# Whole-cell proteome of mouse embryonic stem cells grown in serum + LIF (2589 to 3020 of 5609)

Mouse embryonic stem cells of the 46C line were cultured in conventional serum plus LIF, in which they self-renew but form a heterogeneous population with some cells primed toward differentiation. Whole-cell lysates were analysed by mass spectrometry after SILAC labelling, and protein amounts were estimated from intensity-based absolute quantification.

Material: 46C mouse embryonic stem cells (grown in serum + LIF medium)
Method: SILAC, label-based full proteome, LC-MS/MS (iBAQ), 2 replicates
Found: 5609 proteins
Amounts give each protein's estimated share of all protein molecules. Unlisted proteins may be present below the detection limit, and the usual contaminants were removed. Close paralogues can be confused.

Oard1 [Q8R5F3]: 24 ppm; Riox2 [Q8CD15]: 24 ppm; Pus1 [Q9WU56]: 24 ppm; Ckap2 [Q3V1H1]: 24 ppm; Nomo1 [Q6GQT9]: 24 ppm; Gins1 [Q9CZ15]: 24 ppm; Ivd [Q9JHI5]: 24 ppm; Stam2 [O88811]: 24 ppm; Arih1 [Q9Z1K5]: 24 ppm; Myof [Q69ZN7]: 24 ppm; Pttg1 [Q9CQJ7]: 24 ppm; Grsf1 [Q8C5Q4]: 24 ppm; Acsl4 [Q9QUJ7]: 24 ppm; Tm9sf2 [P58021]: 24 ppm; Preb [Q9WUQ2]: 24 ppm; Mrpl45 [Q9D0Q7]: 24 ppm.
Kank2 [Q8BX02]: 24 ppm; Gle1 [Q8R322]: 24 ppm; Bag1 [Q60739]: 24 ppm; Gale [Q8R059]: 24 ppm; Timm10 [P62073]: 24 ppm; Gapvd1 [Q6PAR5]: 24 ppm; Ctdspl2 [Q8BG15]: 24 ppm; Cisd1 [Q91WS0]: 24 ppm; Hook3 [Q8BUK6]: 24 ppm; Ciao1 [Q99KN2]: 24 ppm; Sccpdh [Q8R127]: 24 ppm; Pus10 [Q9D3U0]: 24 ppm; Ndc80 [Q9D0F1]: 24 ppm; Pip4k2b [Q80XI4]: 24 ppm; Agk [Q9ESW4]: 24 ppm; Urb1 [Q571H0]: 24 ppm.
Acadl [P51174]: 24 ppm; Mtfr1l [Q9CWE0]: 24 ppm; Strbp [Q91WM1]: 24 ppm; Golm1 [Q91XA2]: 24 ppm; Sugp1 [Q8CH02]: 24 ppm; Golga5 [Q9QYE6]: 24 ppm; UPF0488 protein C8orf33 homolog (Q3U6N9): 24 ppm; Cds2 [Q99L43]: 24 ppm; Ptpn6 [P29351]: 24 ppm; Tut1 [Q8R3F9]: 24 ppm; Purb [O35295]: 24 ppm; Mlf2 [Q99KX1]: 24 ppm; Birc5 [O70201]: 24 ppm; Cdc42ep4 [Q9JM96]: 24 ppm; Rnaseh2b [Q80ZV0]: 24 ppm; Ptcd2 [Q8R3K3]: 24 ppm.
Fiz1 [Q9WTJ4]: 24 ppm; Dmap1 [Q9JI44]: 24 ppm; Ethe1 [Q9DCM0]: 24 ppm; Poglut2 [Q9JHP7]: 24 ppm; Prkag1 [O54950]: 23 ppm; Dcaf8 [Q8N7N5]: 23 ppm; Sdcbp [O08992]: 23 ppm; Nme7 [Q9QXL8]: 23 ppm; Med17 [Q8VCD5]: 23 ppm; Mcfd2 [Q8K5B2]: 23 ppm; Ctsl [P06797]: 23 ppm; Mecr [Q9DCS3]: 23 ppm; Nckipsd [Q9ESJ4]: 23 ppm; Rbfox2/Rbfox1 [Q8BP71]: 23 ppm; Fam98a [Q3TJZ6]: 23 ppm; Commd3 [Q63829]: 23 ppm.
Crot [Q9DC50]: 23 ppm; Dna2 [Q6ZQJ5]: 23 ppm; Yap1 [P46938]: 23 ppm; Pdk3 [Q922H2]: 23 ppm; Atp6ap2 [Q9CYN9]: 23 ppm; Rpgr [Q9R0X5]: 23 ppm; Pogz [Q8BZH4]: 23 ppm; Fbxl19 [Q6PB97]: 23 ppm; Cc2d1b [Q8BRN9]: 23 ppm; Rbm42 [Q91V81]: 23 ppm; Steep1 [Q8VDP2]: 23 ppm; Fdxr [Q61578]: 23 ppm; Ap3s1 [Q9DCR2]: 23 ppm; Dhx33 [Q80VY9]: 23 ppm; Ppif [Q99KR7]: 23 ppm; Coq9 [Q8K1Z0]: 23 ppm.
Dennd10 [Q9D8N2]: 23 ppm; Srek1 [Q8BZX4]: 23 ppm; Riok2 [Q9CQS5]: 23 ppm; Aurkb [O70126]: 23 ppm; Atp13a1 [Q9EPE9]: 23 ppm; Dhx36 [Q8VHK9]: 23 ppm; Adat2 [Q6P6J0]: 23 ppm; Hddc2 [Q3SXD3]: 23 ppm; Adnp [Q9Z103]: 23 ppm; Chd1 [P40201]: 23 ppm; Mrpl9 [Q99N94]: 23 ppm; Rsrc1 [Q9DBU6]: 23 ppm; Hirip3 [Q8BLH7]: 23 ppm; Cab39 [Q06138]: 23 ppm; Eea1 [Q8BL66]: 23 ppm; Zw10 [O54692]: 23 ppm.
Apeh [Q8R146]: 23 ppm; Iah1 [Q9DB29]: 23 ppm; Ap3b1 [Q9Z1T1]: 23 ppm; Raver1 [Q9CW46]: 23 ppm; Slc16a1 [P53986]: 23 ppm; Naa30 [Q8CES0]: 23 ppm; Pdlim7 [Q3TJD7]: 23 ppm; Mrpl16 [Q99N93]: 23 ppm; Larp4b [Q6A0A2]: 23 ppm; Prkrip1 [Q9CWV6]: 22 ppm; Trim27 [Q62158]: 22 ppm; Nuf2 [Q99P69]: 22 ppm; Cgn [P59242]: 22 ppm; Nadk [P58058]: 22 ppm; Gab1 [Q9QYY0]: 22 ppm; Map1s [Q8C052]: 22 ppm.
Atg3 [Q9CPX6]: 22 ppm; Cd81 [P35762]: 22 ppm; Paip2b [Q91W45]: 22 ppm; IntS13 [Q8QZV7]: 22 ppm; Prkacb/Prkaca [P68181]: 22 ppm; Gna13 [P27601]: 22 ppm; Mrrf [Q9D6S7]: 22 ppm; Sdf2l1 [Q9ESP1]: 22 ppm; Snx4 [Q91YJ2]: 22 ppm; Stat3 [P42227]: 22 ppm; Smc5 [Q8CG46]: 22 ppm; Hip1 [Q8VD75]: 22 ppm; Fam114a2 [Q8VE88]: 22 ppm; Cdc23 [Q8BGZ4]: 22 ppm; Rab35 [Q6PHN9]: 22 ppm; Ddx41 [Q91VN6]: 22 ppm.
Dpm1 [O70152]: 22 ppm; Smap1 [Q91VZ6]: 22 ppm; Slc16a3 [P57787]: 22 ppm; Xrcc1 [Q60596]: 22 ppm; Ciao2a [Q9DCL2]: 22 ppm; Uqcc1 [Q9CWU6]: 22 ppm; Cpox [P36552]: 22 ppm; Mnt [O08789]: 22 ppm; Ppm1f [Q8CGA0]: 22 ppm; Rex1bd [Q9CYZ6]: 22 ppm; Nisch [Q80TM9]: 22 ppm; Stmn1 [P54227]: 22 ppm; Cnot10 [Q8BH15]: 22 ppm; Exosc2 [Q8VBV3]: 22 ppm; Slc7a3 [P70423]: 22 ppm; Bcl10 [Q9Z0H7]: 22 ppm.
Efl1 [Q8C0D5]: 22 ppm; Tyw1 [Q8BJM7]: 22 ppm; Scrn2 [Q8VCA8]: 21 ppm; Htatsf1 [Q8BGC0]: 21 ppm; Ccdc9 [Q8VC31]: 21 ppm; Tmem126a [Q9D8Y1]: 21 ppm; Pex19 [Q8VCI5]: 21 ppm; Triap1 [Q9D8Z2]: 21 ppm; Cdc37l1 [Q9CZP7]: 21 ppm; Polb [Q8K409]: 21 ppm; Slc25a22 [Q9D6M3]: 21 ppm; Sh3bgrl [Q9JJU8]: 21 ppm; Ccdc12 [Q8R344]: 21 ppm; Rnf40 [Q3U319]: 21 ppm; Nid2 [O88322]: 21 ppm; Pwwp3a [Q6DID5]: 21 ppm.
Crip2 [Q9DCT8]: 21 ppm; Riok1 [Q922Q2]: 21 ppm; Zc3hav1 [Q3UPF5]: 21 ppm; Sun1 [Q9D666]: 21 ppm; Chmp6 [P0C0A3]: 21 ppm; Lsm1 [Q8VC85]: 21 ppm; Wdr89 [Q9D0R9]: 21 ppm; Dnajc17 [Q91WT4]: 21 ppm; Tbce [Q8CIV8]: 21 ppm; Rbm15 [Q0VBL3]: 21 ppm; Tbcd [Q8BYA0]: 21 ppm; Bag4 [Q8CI61]: 21 ppm; Tst [P52196]: 21 ppm; Isg20l2 [Q3U1G5]: 21 ppm; Rcor2 [Q8C796]: 21 ppm; FRRS1 [Q8K385]: 21 ppm.
Mettl2 [Q8BMK1]: 21 ppm; Cenps [Q9D084]: 21 ppm; Leo1 [Q5XJE5]: 21 ppm; Apmap [Q9D7N9]: 21 ppm; Abcf3 [Q8K268]: 21 ppm; Dctn4 [Q8CBY8]: 21 ppm; Ythdc2 [B2RR83]: 21 ppm; Armc6 [Q8BNU0]: 21 ppm; Sdhaf4 [Q8BTE0]: 21 ppm; Ccdc117 [Q6PB51]: 21 ppm; Orc3 [Q9JK30]: 21 ppm; Rars2 [Q3U186]: 21 ppm; Fads2 [Q9Z0R9]: 21 ppm; Acot1 [O55137]: 21 ppm; Amd1/Amd2 [P0DMN7]: 21 ppm; Cdc123 [Q8CII2]: 21 ppm.
Nup210 [Q9QY81]: 21 ppm; Ptp4a2 [O70274]: 21 ppm; Tkfc [Q8VC30]: 20 ppm; Spg21 [Q9CQC8]: 20 ppm; Mrpl1 [Q99N96]: 20 ppm; Brd3 [Q8K2F0]: 20 ppm; Ndufa5 [Q9CPP6]: 20 ppm; Vac14 [Q80WQ2]: 20 ppm; Plcg1 [Q62077]: 20 ppm; Pnpo [Q91XF0]: 20 ppm; Hsd17b10 [O08756]: 20 ppm; Hnrnpul1 [Q8VDM6]: 20 ppm; Wdr4 [Q9EP82]: 20 ppm; Nradd [Q8CJ26]: 20 ppm; Pakap [O54931]: 20 ppm; Opa1 [P58281]: 20 ppm.
Mrm3 [Q5ND52]: 20 ppm; Smchd1 [Q6P5D8]: 20 ppm; Prkra [Q9WTX2]: 20 ppm; Fads1 [Q920L1]: 20 ppm; Ubac2 [Q8R1K1]: 20 ppm; Trim33 [Q99PP7]: 20 ppm; Tp53bp1 [P70399]: 20 ppm; Mapk7 [Q9WVS8]: 20 ppm; Trub1 [Q8C0D0]: 20 ppm; Ahcyl1 [Q80SW1]: 20 ppm; Ttc1 [Q91Z38]: 20 ppm; Rbm47 [Q91WT8]: 20 ppm; Tbp/Tbpl2 [P29037]: 20 ppm; Timm10b [Q9WV96]: 20 ppm; Ube3c [Q80U95]: 20 ppm; Dguok [Q9QX60]: 20 ppm.
Smyd5 [Q3TYX3]: 20 ppm; Nfs1 [Q9Z1J3]: 20 ppm; Pycr1 [Q922W5]: 20 ppm; Grk2/Grk3 [Q99MK8]: 20 ppm; Tdrp [Q8C5P7]: 20 ppm; Nenf [Q9CQ45]: 20 ppm; Aaas [P58742]: 20 ppm; Etfdh [Q921G7]: 20 ppm; Erc1 [Q99MI1]: 20 ppm; Rabggtb [P53612]: 20 ppm; Tns3 [Q5SSZ5]: 20 ppm; Bpnt2 [Q80V26]: 20 ppm; Dhps [Q3TXU5]: 20 ppm; Ctdp1 [Q7TSG2]: 20 ppm; Coro7 [Q9D2V7]: 20 ppm; Ptpn23 [Q6PB44]: 20 ppm.
Tk1 [P04184]: 20 ppm; Sox2 [P48432]: 20 ppm; Lamp2 [P17047]: 20 ppm; Ubr5 [Q80TP3]: 20 ppm; Hic2 [Q9JLZ6]: 20 ppm; Pepd [Q11136]: 20 ppm; Surf2 [P09926]: 20 ppm; Dpysl3 [Q62188]: 20 ppm; Ppic [P30412]: 20 ppm; Top3b [Q9Z321]: 20 ppm; Isy1 [Q69ZQ2]: 20 ppm; Ppp1r10 [Q80W00]: 20 ppm; Tbrg4 [Q91YM4]: 20 ppm; Klc4 [Q9DBS5]: 20 ppm; Npepl1 [Q6NSR8]: 20 ppm; Trmt10c [Q3UFY8]: 20 ppm.
Srcin1 [Q9QWI6]: 20 ppm; Sympk [Q80X82]: 20 ppm; Atg16l1 [Q8C0J2]: 20 ppm; Mtf2 [Q02395]: 20 ppm; Epb41 [P48193]: 20 ppm; Rpp40 [Q8R1F9]: 20 ppm; Crkl [P47941]: 20 ppm; Nmt2 [O70311]: 20 ppm; Tbc1d13 [Q8R3D1]: 19 ppm; Jarid2 [Q62315]: 19 ppm; Hdac6 [Q9Z2V5]: 19 ppm; Rp2 [Q9EPK2]: 19 ppm; Thoc3 [Q8VE80]: 19 ppm; Fpgs [P48760]: 19 ppm; Slc25a1 [Q8JZU2]: 19 ppm; Mrpl50 [Q8VDT9]: 19 ppm.
Pygb [Q8CI94]: 19 ppm; Esyt1 [Q3U7R1]: 19 ppm; Nmnat1 [Q9EPA7]: 19 ppm; Csnk2a2 [O54833]: 19 ppm; Smad4 [P97471]: 19 ppm; Btf3l4 [Q9CQH7]: 19 ppm; Synj2bp [Q9D6K5]: 19 ppm; Ubxn6 [Q99PL6]: 19 ppm; Ecsit [Q9QZH6]: 19 ppm; Nde1 [Q9CZA6]: 19 ppm; Eno3 [P21550]: 19 ppm; Lamb3 [Q61087]: 19 ppm; Pdia5 [Q921X9]: 19 ppm; Nadk2 [Q8C5H8]: 19 ppm; Plekha7 [Q3UIL6]: 19 ppm; Grn [P28798]: 19 ppm.
Cdc20 [Q9JJ66]: 19 ppm; Snap47 [Q8R570]: 19 ppm; Mcrip1 [Q3UGS4]: 19 ppm; Ints11 [Q9CWS4]: 19 ppm; Jam2 [Q9JI59]: 19 ppm; Ints10 [Q8K2A7]: 19 ppm; Ptbp2 [Q91Z31]: 19 ppm; Smpd2 [O70572]: 19 ppm; Champ1 [Q8K327]: 19 ppm; Fam107b [Q3TGF2]: 19 ppm; Rybp [Q8CCI5]: 19 ppm; Golph3l [Q8R088]: 19 ppm; Sptlc1 [O35704]: 19 ppm; Seh1l [Q8R2U0]: 19 ppm; Mcam [Q8R2Y2]: 19 ppm; Yeats4 [Q9CR11]: 19 ppm.
Emc4 [Q9CZX9]: 19 ppm; Ipo9 [Q91YE6]: 19 ppm; Cetn2/Cetn1 [Q9R1K9]: 19 ppm; Amacr [O09174]: 19 ppm; Szrd1 [Q6NXN1]: 19 ppm; Dab2ip [Q3UHC7]: 19 ppm; Raf1 [Q99N57]: 19 ppm; Carnmt1 [Q80UY1]: 19 ppm; Zmym2 [Q9CU65]: 19 ppm; Haus1 [Q8BHX1]: 19 ppm; Glrx [Q9QUH0]: 19 ppm; Fnbp1 [Q80TY0]: 19 ppm; Hus1 [Q8BQY8]: 19 ppm; Crmp1 [P97427]: 18 ppm; Ap1s2 [Q9DB50]: 18 ppm; Ttf2 [Q5NC05]: 18 ppm.
Tsen54 [Q8C2A2]: 18 ppm; Irf2bpl [Q8K3X4]: 18 ppm; Txnip [Q8BG60]: 18 ppm; Aasdhppt [Q9CQF6]: 18 ppm; Rcn2 [Q8BP92]: 18 ppm; Ccdc137 [Q8R0K4]: 18 ppm; Zmym4 [A2A791]: 18 ppm; L3mbtl2 [P59178]: 18 ppm; Cops7b [Q8BV13]: 18 ppm; Odc1 [P00860]: 18 ppm; Cnpy4 [Q8BQ47]: 18 ppm; Gfm2 [Q8R2Q4]: 18 ppm; Rpp25 [Q91WE3]: 18 ppm; Myo1b [P46735]: 18 ppm; Clpb [Q60649]: 18 ppm; Ddx31 [Q6NZQ2]: 18 ppm.
Ado [Q6PDY2]: 18 ppm; Plod3 [Q9R0E1]: 18 ppm; Cdc26 [Q99JP4]: 18 ppm; Ddx3x [Q62167]: 18 ppm; Mrpl2 [Q9D773]: 18 ppm; Yrdc [Q3U5F4]: 18 ppm; Glmn [Q8BZM1]: 18 ppm; Scrib [Q80U72]: 18 ppm; Ccnh [Q61458]: 18 ppm; Ndufb10 [Q9DCS9]: 18 ppm; Gla [P51569]: 18 ppm; Med4 [Q9CQA5]: 18 ppm; Toe1 [Q9D2E2]: 18 ppm; Mtmr7 [Q9Z2C9]: 18 ppm; Snx27 [Q3UHD6]: 18 ppm; Faf2 [Q3TDN2]: 18 ppm.
Ppp4r2 [Q0VGB7]: 18 ppm; Ubp1 [Q811S7]: 18 ppm; Cdkn2aip [Q8BI72]: 18 ppm; Pphln1 [Q8K2H1]: 18 ppm; Anapc2 [Q8BZQ7]: 18 ppm; Ark2n [Q8BH50]: 18 ppm; Renbp [P82343]: 18 ppm; Smg7 [Q5RJH6]: 18 ppm; Ivns1abp [Q920Q8]: 18 ppm; Supv3l1 [Q80YD1]: 18 ppm; Ythdf1 [P59326]: 18 ppm; Mkrn2 [Q9ERV1]: 18 ppm; Anapc16 [Q9CPV2]: 18 ppm; Wdr6 [Q99ME2]: 18 ppm; Huwe1 [Q7TMY8]: 18 ppm; Tefm [Q5SSK3]: 18 ppm.
Khdrbs3 [Q9R226]: 18 ppm; Psmg4 [P0C7N9]: 18 ppm; Nab2 [Q61127]: 18 ppm; Ints7 [Q7TQK1]: 18 ppm; Ubqln1 [Q8R317]: 18 ppm; Pi4k2a [Q2TBE6]: 18 ppm; Igf2r [Q07113]: 17 ppm; Sall1 [Q9ER74]: 17 ppm; Cog5 [Q8C0L8]: 17 ppm; Mical1 [Q8VDP3]: 17 ppm; Actr5 [Q80US4]: 17 ppm; Git1 [Q68FF6]: 17 ppm; N4bp1 [Q6A037]: 17 ppm; Vhl [P40338]: 17 ppm; Cnot4 [Q8BT14]: 17 ppm; Snrnp27 [Q8K194]: 17 ppm.
Rabep2 [Q91WG2]: 17 ppm; Mad2l1bp [Q9DCX1]: 17 ppm; Vmp1 [Q99KU0]: 17 ppm; Usp4 [P35123]: 17 ppm; Nectin2 [P32507]: 17 ppm; Gmppa [Q922H4]: 17 ppm; Usf1 [Q61069]: 17 ppm; Ascc1 [Q9D8Z1]: 17 ppm; Ttc4 [Q8R3H9]: 17 ppm; Cyp20a1 [Q8BKE6]: 17 ppm; Ap3m1 [Q9JKC8]: 17 ppm; Kti12 [Q9D1R2]: 17 ppm; Cdc45 [Q9Z1X9]: 17 ppm; Arl14ep [Q8BIX3]: 17 ppm; Rabl6 [Q5U3K5]: 17 ppm; Fdft1 [P53798]: 17 ppm.
Mindy1 [Q76LS9]: 17 ppm; As3mt [Q91WU5]: 17 ppm; Flot2 [Q60634]: 17 ppm; Tmem214 [Q8BM55]: 17 ppm; Dcun1d1 [Q9QZ73]: 17 ppm; Pde12 [Q3TIU4]: 17 ppm; Tmx2 [Q9D710]: 17 ppm; Odf2 [A3KGV1]: 17 ppm; Mettl3 [Q8C3P7]: 17 ppm; Atl3 [Q91YH5]: 17 ppm; Ago2 [Q8CJG0]: 17 ppm; Ric8a [Q3TIR3]: 17 ppm; Ift20 [Q61025]: 17 ppm; Mis12 [Q9CY25]: 17 ppm; Mettl6 [Q8BVH9]: 17 ppm; Vps4a [Q8VEJ9]: 17 ppm.
Gfer [P56213]: 17 ppm; Washc2 [Q6PGL7]: 17 ppm; Ddx50 [Q99MJ9]: 17 ppm; Magt1 [Q9CQY5]: 17 ppm; Aacs [Q9D2R0]: 17 ppm; Cenpp [Q9CZ92]: 17 ppm; Poglut1 [Q8BYB9]: 17 ppm; Uncharacterized protein C1orf122 homolog (B1ARW8): 17 ppm; Cwc22 [Q8C5N3]: 17 ppm; Ints4 [Q8CIM8]: 17 ppm; Grk6/Grk5 [O70293]: 17 ppm; Zwilch [Q8R060]: 17 ppm; Chaf1a [Q9QWF0]: 17 ppm; Ddx49 [Q4FZF3]: 17 ppm; Gtf2h1 [Q9DBA9]: 17 ppm; Wdr48 [Q8BH57]: 17 ppm.